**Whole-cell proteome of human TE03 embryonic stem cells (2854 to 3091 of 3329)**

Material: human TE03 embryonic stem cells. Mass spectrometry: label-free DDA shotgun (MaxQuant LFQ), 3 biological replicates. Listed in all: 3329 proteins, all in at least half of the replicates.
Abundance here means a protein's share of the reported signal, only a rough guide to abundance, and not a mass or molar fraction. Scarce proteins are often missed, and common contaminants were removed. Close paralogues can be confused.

| symbol | accession | protein | abundance (ppm) | found in |
| --- | --- | --- | --- | --- |
| ALG6 | Q9Y672 | Dolichyl pyrophosphate Man9GlcNAc2 alpha-1,3-glucosyltransferase | 8.5 | 3/3 |
| BAG5 | Q9UL15 | BAG family molecular chaperone regulator 5 | 8.5 | 3/3 |
| HEATR3 | Q7Z4Q2 | HEAT repeat-containing protein 3 | 8.5 | 3/3 |
| CLPB | Q9H078 | Mitochondrial disaggregase | 8.5 | 3/3 |
| DPH5 | Q9H2P9 | Diphthine methyl ester synthase | 8.5 | 2/3 |
| PC | P11498 | Pyruvate carboxylase, mitochondrial | 8.5 | 2/3 |
| G6PC3 | Q9BUM1 | Glucose-6-phosphatase 3 | 8.5 | 2/3 |
| NUF2 | Q9BZD4 | Kinetochore protein Nuf2 | 8.5 | 3/3 |
| METTL3 | Q86U44 | N(6)-adenosine-methyltransferase catalytic subunit METTL3 | 8.5 | 3/3 |
| ERGIC3 | Q9Y282 | Endoplasmic reticulum-Golgi intermediate compartment protein 3 | 8.5 | 3/3 |
| UBE2L6 | O14933 | Ubiquitin/ISG15-conjugating enzyme E2 L6 | 8.4 | 3/3 |
| SLC44A1 | Q8WWI5 | Choline transporter-like protein 1 | 8.4 | 3/3 |
| UBE2E2/UBE2E3 | Q96LR5 | Ubiquitin-conjugating enzyme E2 E2 | 8.4 | 3/3 |
| PROCR | Q9UNN8 | Endothelial protein C receptor | 8.4 | 3/3 |
| INTS3 | Q68E01 | Integrator complex subunit 3 | 8.4 | 3/3 |
| ARG2 | P78540 | Arginase-2, mitochondrial | 8.4 | 3/3 |
| CAP2 | P40123 | Adenylyl cyclase-associated protein 2 | 8.4 | 3/3 |
| NDUFAF2 | Q8N183 | NADH dehydrogenase [ubiquinone] 1 alpha subcomplex assembly factor 2 | 8.3 | 2/3 |
| CFAP298 | P57076 | Cilia- and flagella-associated protein 298 | 8.3 | 2/3 |
| COA6 | Q5JTJ3 | Cytochrome c oxidase assembly factor 6 homolog | 8.3 | 3/3 |
| TEAD1/TEAD3 | P28347 | Transcriptional enhancer factor TEF-1 | 8.3 | 3/3 |
| NOL10 | Q9BSC4 | Nucleolar protein 10 | 8.3 | 3/3 |
| DLGAP4 | Q9Y2H0 | Disks large-associated protein 4 | 8.3 | 3/3 |
| COMMD9 | Q9P000 | COMM domain-containing protein 9 | 8.2 | 2/3 |
| TP53RK | Q96S44 | EKC/KEOPS complex subunit TP53RK | 8.2 | 3/3 |
| RPIA | P49247 | Ribose-5-phosphate isomerase | 8.2 | 3/3 |
| CRLF3 | Q8IUI8 | Cytokine receptor-like factor 3 | 8.2 | 3/3 |
| SGSH | P51688 | N-sulphoglucosamine sulphohydrolase | 8.2 | 2/3 |
| FOXRED1 | Q96CU9 | FAD-dependent oxidoreductase domain-containing protein 1 | 8.1 | 3/3 |
| SLC25A12 | O75746 | Electrogenic aspartate/glutamate antiporter SLC25A12, mitochondrial | 8.1 | 2/3 |
| ACAP2 | Q15057 | Arf-GAP with coiled-coil, ANK repeat and PH domain-containing protein 2 | 8.1 | 2/3 |
| SUZ12 | Q15022 | Polycomb protein SUZ12 | 8.1 | 3/3 |
| MRPL22 | Q9NWU5 | Large ribosomal subunit protein uL22m | 8.1 | 3/3 |
| TBPL1 | P62380 | TATA box-binding protein-like 1 | 8.1 | 3/3 |
| GTF2B | Q00403 | Transcription initiation factor IIB | 8.1 | 2/3 |
| DDX10 | Q13206 | Probable ATP-dependent RNA helicase DDX10 | 8.1 | 3/3 |
| ITPR3 | Q14573 | Inositol 1,4,5-trisphosphate-gated calcium channel ITPR3 | 8.1 | 2/3 |
| ANAPC4 | Q9UJX5 | Anaphase-promoting complex subunit 4 | 8.1 | 3/3 |
| PRP4K | Q13523 | Serine/threonine-protein kinase PRP4 homolog | 8 | 2/3 |
| RAB3B | P20337 | Ras-related protein Rab-3B | 8 | 2/3 |
| CCNK | O75909 | Cyclin-K | 8 | 3/3 |
| WTAP | Q15007 | Pre-mRNA-splicing regulator WTAP | 8 | 2/3 |
| DESI2 | Q9BSY9 | Deubiquitinase DESI2 | 8 | 3/3 |
| MT1F | P04733 | Metallothionein-1F | 8 | 3/3 |
| FN3K | Q9H479 | Fructosamine-3-kinase | 8 | 3/3 |
| EHMT2 | Q96KQ7 | Histone-lysine N-methyltransferase EHMT2 | 8 | 3/3 |
| PKP2 | Q99959 | Plakophilin-2 | 8 | 2/3 |
| SORBS3 | O60504 | Vinexin | 8 | 2/3 |
| RAP2B | P61225 | Ras-related protein Rap-2b | 8 | 2/3 |
| ANKRD28 | O15084 | Serine/threonine-protein phosphatase 6 regulatory ankyrin repeat subunit A | 8 | 3/3 |
| RELCH | Q9P260 | RAB11-binding protein RELCH | 7.9 | 3/3 |
| TIMM8B | Q9Y5J9 | Mitochondrial import inner membrane translocase subunit Tim8 B | 7.9 | 2/3 |
| GON7 | Q9BXV9 | EKC/KEOPS complex subunit GON7 | 7.9 | 3/3 |
| MRPL28 | Q13084 | Large ribosomal subunit protein bL28m | 7.9 | 3/3 |
| IMPACT | Q9P2X3 | Protein IMPACT | 7.9 | 3/3 |
| BPHL | Q86WA6 | Serine hydrolase BPHL | 7.9 | 2/3 |
| PIK3C2A | O00443 | Phosphatidylinositol 4-phosphate 3-kinase C2 domain-containing subunit alpha | 7.9 | 3/3 |
| UTP3 | Q9NQZ2 | Something about silencing protein 10 | 7.9 | 3/3 |
| BRD7 | Q9NPI1 | Bromodomain-containing protein 7 | 7.8 | 3/3 |
| LEMD2 | Q8NC56 | LEM domain-containing protein 2 | 7.8 | 2/3 |
| NOB1 | Q9ULX3 | RNA-binding protein NOB1 | 7.8 | 3/3 |
| CDC23 | Q9UJX2 | Cell division cycle protein 23 homolog | 7.8 | 3/3 |
| CDH3 | P22223 | Cadherin-3 | 7.8 | 3/3 |
| ACTR10 | Q9NZ32 | Actin-related protein 10 | 7.8 | 2/3 |
| MRPL17 | Q9NRX2 | Large ribosomal subunit protein bL17m | 7.8 | 3/3 |
| TFB2M | Q9H5Q4 | Dimethyladenosine transferase 2, mitochondrial | 7.8 | 3/3 |
| YY2/YY1/ZFP42 | O15391 | Transcription factor YY2 | 7.8 | 3/3 |
| CDC16 | Q13042 | Cell division cycle protein 16 homolog | 7.7 | 2/3 |
| EPS15 | P42566 | Epidermal growth factor receptor substrate 15 | 7.7 | 3/3 |
| PTGIS | Q16647 | Prostacyclin synthase | 7.7 | 2/3 |
| UBE2Q1 | Q7Z7E8 | Ubiquitin-conjugating enzyme E2 Q1 | 7.7 | 3/3 |
| STUB1 | Q9UNE7 | E3 ubiquitin-protein ligase CHIP | 7.7 | 3/3 |
| CUL5 | Q93034 | Cullin-5 | 7.7 | 3/3 |
| DAGLB | Q8NCG7 | Diacylglycerol lipase-beta | 7.7 | 3/3 |
| NOSIP | Q9Y314 | Nitric oxide synthase-interacting protein | 7.6 | 3/3 |
| OSBPL9 | Q96SU4 | Oxysterol-binding protein-related protein 9 | 7.5 | 3/3 |
| VAV2 | P52735 | Guanine nucleotide exchange factor VAV2 | 7.5 | 3/3 |
| TPRKB | Q9Y3C4 | EKC/KEOPS complex subunit TPRKB | 7.5 | 3/3 |
| SPINT2 | O43291 | Kunitz-type protease inhibitor 2 | 7.5 | 3/3 |
| RP2 | O75695 | Protein XRP2 | 7.5 | 3/3 |
| SCYL2 | Q6P3W7 | SCY1-like protein 2 | 7.5 | 3/3 |
| PAF1 | Q8N7H5 | RNA polymerase II-associated factor 1 homolog | 7.5 | 3/3 |
| TTF2 | Q9UNY4 | Transcription termination factor 2 | 7.5 | 3/3 |
| GOLIM4 | O00461 | Golgi integral membrane protein 4 | 7.5 | 3/3 |
| PIP4K2C | Q8TBX8 | Phosphatidylinositol 5-phosphate 4-kinase type-2 gamma | 7.4 | 2/3 |
| PLOD3 | O60568 | Multifunctional procollagen lysine hydroxylase and glycosyltransferase LH3 | 7.4 | 3/3 |
| FHL3 | Q13643 | Four and a half LIM domains protein 3 | 7.4 | 3/3 |
| AURKB | Q96GD4 | Aurora kinase B | 7.4 | 3/3 |
| ACOX1 | Q15067 | Peroxisomal acyl-coenzyme A oxidase 1 | 7.4 | 3/3 |
| IGFBP2 | P18065 | Insulin-like growth factor-binding protein 2 | 7.4 | 2/3 |
| MRPL55 | Q7Z7F7 | Large ribosomal subunit protein mL55 | 7.4 | 3/3 |
| PPCS | Q9HAB8 | Phosphopantothenate--cysteine ligase | 7.4 | 3/3 |
| TRIP13 | Q15645 | Pachytene checkpoint protein 2 homolog | 7.4 | 2/3 |
| CIP2A | Q8TCG1 | Protein CIP2A | 7.3 | 3/3 |
| EIF4E2 | O60573 | Eukaryotic translation initiation factor 4E type 2 | 7.3 | 2/3 |
| ELOA | Q14241 | Elongin-A | 7.3 | 3/3 |
| MTMR12 | Q9C0I1 | Myotubularin-related protein 12 | 7.3 | 3/3 |
| RPUSD2 | Q8IZ73 | Pseudouridylate synthase RPUSD2 | 7.3 | 2/3 |
| ELP2 | Q6IA86 | Elongator complex protein 2 | 7.3 | 2/3 |
| EMC3 | Q9P0I2 | ER membrane protein complex subunit 3 | 7.2 | 3/3 |
| TOR1A | O14656 | Torsin-1A | 7.2 | 2/3 |
| STAT5B | P51692 | Signal transducer and activator of transcription 5B | 7.2 | 3/3 |
| ECHDC1 | Q9NTX5 | Ethylmalonyl-CoA decarboxylase | 7.2 | 3/3 |
| THOC7 | Q6I9Y2 | THO complex subunit 7 | 7.2 | 2/3 |
| IER3IP1 | Q9Y5U9 | Immediate early response 3-interacting protein 1 | 7.2 | 3/3 |
| PIGK | Q92643 | GPI-anchor transamidase | 7.1 | 2/3 |
| ARMCX2 | Q7L311 | Armadillo repeat-containing X-linked protein 2 | 7.1 | 2/3 |
| SLC5A6 | Q9Y289 | Sodium-dependent multivitamin transporter | 7.1 | 3/3 |
| RAB12 | Q6IQ22 | Ras-related protein Rab-12 | 7.1 | 3/3 |
| AUP1 | Q9Y679 | Lipid droplet-regulating VLDL assembly factor AUP1 | 7.1 | 3/3 |
| TELO2 | Q9Y4R8 | Telomere length regulation protein TEL2 homolog | 7.1 | 2/3 |
| SLK | Q9H2G2 | STE20-like serine/threonine-protein kinase | 7.1 | 2/3 |
| C1orf122 | Q6ZSJ8 | Uncharacterized protein C1orf122 | 7.1 | 2/3 |
| TDP2 | O95551 | Tyrosyl-DNA phosphodiesterase 2 | 7.1 | 3/3 |
| CRNKL1 | Q9BZJ0 | Crooked neck-like protein 1 | 7 | 2/3 |
| VPS36 | Q86VN1 | Vacuolar protein-sorting-associated protein 36 | 7 | 3/3 |
| TOR1B | O14657 | Torsin-1B | 7 | 3/3 |
| GCC2 | Q8IWJ2 | GRIP and coiled-coil domain-containing protein 2 | 7 | 3/3 |
| GSKIP | Q9P0R6 | GSK3B-interacting protein | 7 | 3/3 |
| MAPK3 | P27361 | Mitogen-activated protein kinase 3 | 6.9 | 3/3 |
| WDR6 | Q9NNW5 | tRNA (34-2'-O)-methyltransferase regulator WDR6 | 6.9 | 3/3 |
| CASK | O14936 | Peripheral plasma membrane protein CASK | 6.9 | 3/3 |
| ANGEL2 | Q5VTE6 | Protein angel homolog 2 | 6.9 | 3/3 |
| UBE2R2 | Q712K3 | Ubiquitin-conjugating enzyme E2 R2 | 6.9 | 3/3 |
| MCCC2 | Q9HCC0 | Methylcrotonoyl-CoA carboxylase beta chain, mitochondrial | 6.9 | 2/3 |
| RWDD1 | Q9H446 | RWD domain-containing protein 1 | 6.9 | 3/3 |
| ARMC1 | Q9NVT9 | Armadillo repeat-containing protein 1 | 6.9 | 2/3 |
| HEXIM1 | O94992 | Protein HEXIM1 | 6.9 | 2/3 |
| LTN1 | O94822 | E3 ubiquitin-protein ligase listerin | 6.9 | 3/3 |
| GOLGB1 | Q14789 | Golgin subfamily B member 1 | 6.8 | 3/3 |
| AKAP8 | O43823 | A-kinase anchor protein 8 | 6.8 | 3/3 |
| ATM | Q13315 | Serine-protein kinase ATM | 6.8 | 3/3 |
| NUDT2 | P50583 | Bis(5'-nucleosyl)-tetraphosphatase [asymmetrical] | 6.8 | 3/3 |
| STRN4 | Q9NRL3 | Striatin-4 | 6.8 | 2/3 |
| NARS2 | Q96I59 | Asparaginyl-tRNA synthetase | 6.8 | 3/3 |
| TIMM9 | Q9Y5J7 | Mitochondrial import inner membrane translocase subunit Tim9 | 6.8 | 3/3 |
| USP8 | P40818 | Ubiquitin carboxyl-terminal hydrolase 8 | 6.8 | 3/3 |
| DNTTIP2 | Q5QJE6 | Deoxynucleotidyltransferase terminal-interacting protein 2 | 6.8 | 2/3 |
| IGBP1 | P78318 | Immunoglobulin-binding protein 1 | 6.8 | 3/3 |
| ITPK1 | Q13572 | Inositol-tetrakisphosphate 1-kinase | 6.8 | 3/3 |
| PCM1 | Q15154 | Pericentriolar material 1 protein | 6.8 | 2/3 |
| DNAAF10 | Q96MX6 | Dynein axonemal assembly factor 10 | 6.7 | 2/3 |
| MYL9 | P24844 | Myosin regulatory light polypeptide 9 | 6.7 | 2/3 |
| CA8 | P35219 | Carbonic anhydrase-related protein | 6.7 | 2/3 |
| COA4 | Q9NYJ1 | Cytochrome c oxidase assembly factor 4 homolog, mitochondrial | 6.7 | 2/3 |
| C19orf25 | Q9UFG5 | UPF0449 protein C19orf25 | 6.7 | 3/3 |
| NCAPG2 | Q86XI2 | Condensin-2 complex subunit G2 | 6.7 | 3/3 |
| AHCTF1 | Q8WYP5 | Protein ELYS | 6.7 | 3/3 |
| TRMT11 | Q7Z4G4 | tRNA (guanine(10)-N(2))-methyltransferase TRMT11 | 6.7 | 3/3 |
| UNG | P13051 | Uracil-DNA glycosylase | 6.7 | 2/3 |
| MCCC1 | Q96RQ3 | Methylcrotonoyl-CoA carboxylase subunit alpha, mitochondrial | 6.6 | 3/3 |
| DHRS1 | Q96LJ7 | Dehydrogenase/reductase SDR family member 1 | 6.6 | 3/3 |
| ICMT | O60725 | Protein-S-isoprenylcysteine O-methyltransferase | 6.6 | 3/3 |
| MAU2 | Q9Y6X3 | MAU2 chromatid cohesion factor homolog | 6.6 | 2/3 |
| STAU2 | Q9NUL3 | Double-stranded RNA-binding protein Staufen homolog 2 | 6.6 | 2/3 |
| PAAF1 | Q9BRP4 | Proteasomal ATPase-associated factor 1 | 6.6 | 2/3 |
| TTC27 | Q6P3X3 | Tetratricopeptide repeat protein 27 | 6.6 | 3/3 |
| TMEM109 | Q9BVC6 | Voltage-gated monoatomic cation channel TMEM109 | 6.6 | 2/3 |
| DICER1 | Q9UPY3 | Endoribonuclease Dicer | 6.5 | 3/3 |
| VPS45 | Q9NRW7 | Vacuolar protein sorting-associated protein 45 | 6.5 | 3/3 |
| SCML2 | Q9UQR0 | Sex comb on midleg-like protein 2 | 6.5 | 2/3 |
| ACBD7 | Q8N6N7 | Acyl-CoA-binding domain-containing protein 7 | 6.5 | 3/3 |
| GTF2E2 | P29084 | Transcription initiation factor IIE subunit beta | 6.5 | 3/3 |
| C1GALT1 | Q9NS00 | Glycoprotein-N-acetylgalactosamine 3-beta-galactosyltransferase 1 | 6.5 | 2/3 |
| EML2 | O95834 | Echinoderm microtubule-associated protein-like 2 | 6.5 | 3/3 |
| TAP1 | Q03518 | Antigen peptide transporter 1 | 6.5 | 3/3 |
| INTS14 | Q96SY0 | Integrator complex subunit 14 | 6.5 | 3/3 |
| ARIH2 | O95376 | E3 ubiquitin-protein ligase ARIH2 | 6.5 | 3/3 |
| BRCC3 | P46736 | Lys-63-specific deubiquitinase BRCC36 | 6.5 | 3/3 |
| CHTF18 | Q8WVB6 | Chromosome transmission fidelity protein 18 homolog | 6.5 | 3/3 |
| GSK3A | P49840 | Glycogen synthase kinase-3 alpha | 6.5 | 3/3 |
| TRMT5 | Q32P41 | tRNA (guanine(37)-N(1))-methyltransferase | 6.4 | 3/3 |
| GSTT1 | P30711 | Glutathione S-transferase theta-1 | 6.3 | 3/3 |
| IMP3 | Q9NV31 | U3 small nucleolar ribonucleoprotein protein IMP3 | 6.3 | 2/3 |
| USP4 | Q13107 | Ubiquitin carboxyl-terminal hydrolase 4 | 6.3 | 2/3 |
| VIRMA | Q69YN4 | Protein virilizer homolog | 6.3 | 3/3 |
| DIMT1 | Q9UNQ2 | Dimethyladenosine transferase | 6.2 | 3/3 |
| DIAPH2 | O60879 | Protein diaphanous homolog 2 | 6.2 | 2/3 |
| IFI16 | Q16666 | Gamma-interferon-inducible protein 16 | 6.2 | 2/3 |
| NAA20 | P61599 | N-alpha-acetyltransferase 20 | 6.2 | 2/3 |
| ABCF3 | Q9NUQ8 | ATP-binding cassette sub-family F member 3 | 6.2 | 3/3 |
| ACOT1/ACOT2 | Q86TX2 | Acyl-coenzyme A thioesterase 1 | 6.2 | 3/3 |
| CFAP20 | Q9Y6A4 | Cilia- and flagella-associated protein 20 | 6.2 | 3/3 |
| SEPTIN3 | Q9UH03 | Neuronal-specific septin-3 | 6.2 | 3/3 |
| FOCAD | Q5VW36 | Focadhesin | 6.2 | 3/3 |
| NUDCD3 | Q8IVD9 | NudC domain-containing protein 3 | 6.1 | 3/3 |
| SORT1 | Q99523 | Sortilin | 6.1 | 3/3 |
| PPP2R5C | Q13362 | Serine/threonine-protein phosphatase 2A 56 kDa regulatory subunit gamma isoform | 6.1 | 3/3 |
| CDC40 | O60508 | Pre-mRNA-processing factor 17 | 6.1 | 3/3 |
| ACYP1 | P07311 | Acylphosphatase-1 | 6.1 | 2/3 |
| TIMM23B/TIMM23 | Q5SRD1 | Mitochondrial import inner membrane translocase subunit Tim23B | 6.1 | 2/3 |
| CNMD | O75829 | Leukocyte cell-derived chemotaxin 1 | 6.1 | 2/3 |
| MRPS6 | P82932 | Small ribosomal subunit protein bS6m | 6.1 | 2/3 |
| COLGALT1 | Q8NBJ5 | Procollagen galactosyltransferase 1 | 6 | 2/3 |
| HMGN1 | P05114 | Non-histone chromosomal protein HMG-14 | 6 | 3/3 |
| UACA | Q9BZF9 | Uveal autoantigen with coiled-coil domains and ankyrin repeats | 6 | 2/3 |
| FAR1 | Q8WVX9 | Fatty acyl-CoA reductase 1 | 6 | 3/3 |
| MAPRE2 | Q15555 | Microtubule-associated protein RP/EB family member 2 | 6 | 3/3 |
| MFSD10 | Q14728 | Major facilitator superfamily domain-containing protein 10 | 6 | 3/3 |
| CD151 | P48509 | CD151 antigen | 6 | 2/3 |
| VAMP7 | P51809 | Vesicle-associated membrane protein 7 | 6 | 3/3 |
| DHRS11 | Q6UWP2 | Dehydrogenase/reductase SDR family member 11 | 6 | 3/3 |
| EIF2AK4 | Q9P2K8 | eIF-2-alpha kinase GCN2 | 6 | 3/3 |
| CETN2 | P41208 | Centrin-2 | 6 | 2/3 |
| PPP1R10 | Q96QC0 | Serine/threonine-protein phosphatase 1 regulatory subunit 10 | 6 | 3/3 |
| MRPL14 | Q6P1L8 | Large ribosomal subunit protein uL14m | 5.9 | 3/3 |
| DDX49 | Q9Y6V7 | Probable ATP-dependent RNA helicase DDX49 | 5.9 | 3/3 |
| ANAPC1 | Q9H1A4 | Anaphase-promoting complex subunit 1 | 5.9 | 3/3 |
| UPF3B | Q9BZI7 | Regulator of nonsense transcripts 3B | 5.9 | 2/3 |
| LPCAT4 | Q643R3 | Lysophospholipid acyltransferase LPCAT4 | 5.9 | 3/3 |
| NPC1 | O15118 | NPC intracellular cholesterol transporter 1 | 5.9 | 2/3 |
| GNAO1 | P09471 | Guanine nucleotide-binding protein G(o) subunit alpha | 5.9 | 2/3 |
| CDC34 | P49427 | Ubiquitin-conjugating enzyme E2 R1 | 5.9 | 3/3 |
| LLGL2 | Q6P1M3 | LLGL scribble cell polarity complex component 2 | 5.8 | 2/3 |
| RAB2B | Q8WUD1 | Ras-related protein Rab-2B | 5.8 | 2/3 |
| ESYT2 | A0FGR8 | Extended synaptotagmin-2 | 5.8 | 3/3 |
| FBXO21 | O94952 | F-box only protein 21 | 5.8 | 3/3 |
| EIF2D | P41214 | Eukaryotic translation initiation factor 2D | 5.8 | 3/3 |
| MAPKAPK3 | Q16644 | MAP kinase-activated protein kinase 3 | 5.7 | 2/3 |
| MPV17 | P39210 | Mitochondrial inner membrane protein Mpv17 | 5.7 | 3/3 |
| C2CD5 | Q86YS7 | C2 domain-containing protein 5 | 5.7 | 2/3 |
| NFS1 | Q9Y697 | Cysteine desulfurase | 5.7 | 2/3 |
| MRPS18A | Q9NVS2 | Large ribosomal subunit protein mL66 | 5.7 | 3/3 |
| NELFE | P18615 | Negative elongation factor E | 5.6 | 3/3 |
| ARL8A | Q96BM9 | ADP-ribosylation factor-like protein 8A | 5.6 | 3/3 |
| NFKB2 | Q00653 | Nuclear factor NF-kappa-B p100 subunit | 5.6 | 2/3 |
| WDR74 | Q6RFH5 | WD repeat-containing protein 74 | 5.6 | 2/3 |
| LRRC41 | Q15345 | Leucine-rich repeat-containing protein 41 | 5.6 | 2/3 |
| BRAT1 | Q6PJG6 | Integrator complex assembly factor BRAT1 | 5.6 | 2/3 |
| BRD1 | O95696 | Bromodomain-containing protein 1 | 5.6 | 3/3 |
| YJU2 | Q9BW85 | Splicing factor YJU2 | 5.5 | 2/3 |
| STAMBP | O95630 | STAM-binding protein | 5.5 | 3/3 |
| RRP15 | Q9Y3B9 | RRP15-like protein | 5.5 | 2/3 |
| CASTOR2/CASTOR1 | A6NHX0 | Cytosolic arginine sensor for mTORC1 subunit 2 | 5.5 | 3/3 |
| PPIL3 | Q9H2H8 | Peptidyl-prolyl cis-trans isomerase-like 3 | 5.5 | 2/3 |
| TATDN1 | Q6P1N9 | Deoxyribonuclease TATDN1 | 5.5 | 2/3 |
| NEU1 | Q99519 | Sialidase-1 | 5.4 | 2/3 |
| ANAPC7 | Q9UJX3 | Anaphase-promoting complex subunit 7 | 5.4 | 3/3 |